== tbl2 Transducin beta-like 2 in Danio rerio [E7F4J8] ==

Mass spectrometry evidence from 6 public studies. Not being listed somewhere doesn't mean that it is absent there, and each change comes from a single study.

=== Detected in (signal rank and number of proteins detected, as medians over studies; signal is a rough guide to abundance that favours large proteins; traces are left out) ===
- PAC2 cells  rank 1300 of 6400 (1 study)
- liver  rank 1200 of 5200 (1 study)
- embryo  rank 1800 of 3800 (1 study)
- larval trunk  rank 2600 of 5700 (1 study)
- sperm  rank 2900 of 4700 (1 study)
- atrium  rank 3400 of 5300 (1 study)